TOMM5 – Mitochondrial import receptor subunit TOM5 in Sus scrofa

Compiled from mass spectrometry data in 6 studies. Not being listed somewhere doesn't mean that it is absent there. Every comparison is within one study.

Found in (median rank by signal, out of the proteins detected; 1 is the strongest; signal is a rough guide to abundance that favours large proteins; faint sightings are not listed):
pancreatic ductal organoids	rank 2400 of 8300 (1 study)
liver	rank 2400 of 5600 (1 study)
caudate nucleus	rank 2800 of 5100 (1 study)
lung	rank 2800 of 4600 (1 study)
cerebral cortex	rank 3000 of 4600 (1 study)
pancreas	rank 3800 of 6900 (1 study)
anterior pituitary cells	rank 4000 of 6400 (1 study)